== Zucchini-TurboID versus cytosolic NES-TurboID proximity labeling in Drosophila melanogaster ovaries ==

Zucchini (Zuc) is an endoribonuclease on the outer mitochondrial membrane that cuts piRNA precursors during piRNA biogenesis, the small-RNA pathway that silences transposons in the germline and somatic follicle cells of the ovary. Ovaries from transgenic flies expressing Zuc fused to the biotin ligase TurboID were compared with ovaries expressing TurboID carrying a nuclear export signal, which labels the cytoplasm broadly. Biotinylated peptides were captured on streptavidin and measured by label-free mass spectrometry, so higher values mark proteins lying close to the bait.

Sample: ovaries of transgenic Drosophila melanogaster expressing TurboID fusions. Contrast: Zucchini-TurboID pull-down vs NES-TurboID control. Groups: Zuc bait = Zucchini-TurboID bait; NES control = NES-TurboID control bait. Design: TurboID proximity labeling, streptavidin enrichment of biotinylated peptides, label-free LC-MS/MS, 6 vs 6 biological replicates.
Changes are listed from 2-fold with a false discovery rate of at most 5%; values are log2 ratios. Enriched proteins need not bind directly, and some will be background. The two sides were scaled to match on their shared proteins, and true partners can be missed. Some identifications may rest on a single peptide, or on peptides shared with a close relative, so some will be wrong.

Of 4337 proteins tested, 8 were enriched.

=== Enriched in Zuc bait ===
RE73736p (spoon): +2.4, q=0.002; Transmembrane GTPase Marf (Marf): +2.4, q=0.0006; Diamond (dind): +2.2, q=0.003; CDGSH iron-sulfur domain protein (Cisd): +2.1, q=0.002; Deterin (Det): +2.0, q=0.001; Sphingosine-1-phosphate lyase (Sply): +1.8, q=0.03; DnaJ-like-2, isoform A (Droj2): +1.2, q=0.03.

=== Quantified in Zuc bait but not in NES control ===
Mitochondrial cardiolipin hydrolase (zuc): 6/6 replicates.

Apart from the bait itself, the enriched proteins include outer mitochondrial membrane residents such as the mitofusin Marf and the iron-sulfur protein Cisd, matching Zuc's location. A general outer-membrane bait might label some of the same proteins, so some of these enrichments may reflect proximity on the mitochondrial surface rather than a specific partnership. Labeling was stronger in three of the six Zuc replicates.